# Homo sapiens Sperm-specific antigen 2 (SSFA2) [E9PHV5]

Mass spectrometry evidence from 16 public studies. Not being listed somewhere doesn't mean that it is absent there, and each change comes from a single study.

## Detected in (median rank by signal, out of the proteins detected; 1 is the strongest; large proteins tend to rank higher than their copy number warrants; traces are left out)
• giant cell tumor of bone cells  #1600 of 7000 (1 study)
• bone marrow mesenchymal stem cells  #1700 of 7100 (1 study)
• iPSC-derived microglia  #2000 of 6500 (1 study)
• brain microvascular endothelial cells  #2100 of 4900 (1 study)
• osteosarcoma cells  #2700 of 7100 (1 study)
• osteoblasts  #2800 of 7100 (1 study)
• iPSC-derived astrocytes (Homo sapiens with JC polyomavirus)  #3100 of 7600 (1 study)
• NALM-6 cells  #4000 of 8100 (1 study)
• T-ALL cells  #5200 of 7500 (1 study)

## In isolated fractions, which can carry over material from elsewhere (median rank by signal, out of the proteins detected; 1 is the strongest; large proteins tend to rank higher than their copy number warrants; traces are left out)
• HCT116 cells, membranes  #680 of 2400 (1 study)
• Huh7 cells, nucleus  #1200 of 4200 (1 study)

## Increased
• PNPLA3-I148M vs wild-type PNPLA3, in human Hep3B hepatoma cells with endogenous PNPLA3 (HiBiT-tagged): 1.3-fold (n=8)
• day 4 of differentiation vs day 0 iPSCs, in human Ff-I01 iPSCs differentiated into hepatocyte-like cells in 2D culture: 1.5-fold (n=2)
• day 7 of differentiation vs day 0 iPSCs, in human Ff-I01 iPSCs differentiated into hepatocyte-like cells in 2D culture: 2.3-fold (n=3)
• day 9 of differentiation vs day 0 iPSCs, in human Ff-I01 iPSCs differentiated into hepatocyte-like cells in 2D culture: 2.7-fold (n=3)
• day 11 of differentiation vs day 0 iPSCs, in human Ff-I01 iPSCs differentiated into hepatocyte-like cells in 2D culture: 3.4-fold (n=3); this study has 3 more such comparisons
• day 59 duct-like organoids vs day 13 pancreatic progenitors, in pancreatic cells differentiated in vitro from human embryonic stem cell line HUES8: 2.3-fold (n=3)

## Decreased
• large cell neuroendocrine carcinoma vs adenocarcinoma, in early-stage non-small cell lung cancer tumours: 1.3-fold (n=10)
• Plasmax vs DMEM culture medium, in human MDA-MB-231BR breast cancer cells: quantified only in DMEM (n=3)

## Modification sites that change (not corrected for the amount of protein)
• S1139 phosphorylation (E9PHV5): VEGFA (5 min) vs untreated, in human coronary artery endothelial cells in culture: 2-fold higher (n=4)
• S209 phosphorylation (E9PHV5): DYRK1A(WT)-SFB overexpression vs parental, in human RPE-1 retinal pigment epithelial cells: 1.5-fold lower (n=4)
• S270 phosphorylation (E9PHV5): lapatinib (24 h) vs DMSO, in human OE19 oesophageal adenocarcinoma cells: 1.8-fold higher (n=3)
• S668 phosphorylation (E9PHV5): lapatinib (24 h) vs DMSO, in human OE19 oesophageal adenocarcinoma cells: 1.7-fold higher (n=3)
• S746 phosphorylation (E9PHV5): DYRK1A(WT)-SFB overexpression vs parental, in human RPE-1 retinal pigment epithelial cells: 1.5-fold lower (n=4)
• S746 phosphorylation (E9PHV5): kinase-dead DYRK1A(K188R)-SFB vs wild-type DYRK1A-SFB overexpression, in human RPE-1 retinal pigment epithelial cells: 1.4-fold higher (n=4)
• S759 phosphorylation (E9PHV5): DYRK1A(WT)-SFB overexpression vs parental, in human RPE-1 retinal pigment epithelial cells: 1.5-fold lower (n=4)
• S759 phosphorylation (E9PHV5): kinase-dead DYRK1A(K188R)-SFB vs wild-type DYRK1A-SFB overexpression, in human RPE-1 retinal pigment epithelial cells: 1.5-fold higher (n=4)